Ala-Asp-Lys

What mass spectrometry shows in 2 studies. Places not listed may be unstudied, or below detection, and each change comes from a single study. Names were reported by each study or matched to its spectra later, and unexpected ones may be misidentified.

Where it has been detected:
- cecal contents (Mus musculus)  1 study
- cecal contents (Mus musculus with Eggerthella lenta)  1 study
- large intestine contents (Mus musculus)  1 study
- large intestine contents (Mus musculus with Eggerthella lenta)  1 study
- small intestine contents (Mus musculus)  1 study
- small intestine contents (Mus musculus with Eggerthella lenta)  1 study
- small intestine lumen (microbial community with Homo sapiens)  1 study
- stool (microbial community with Homo sapiens)  1 study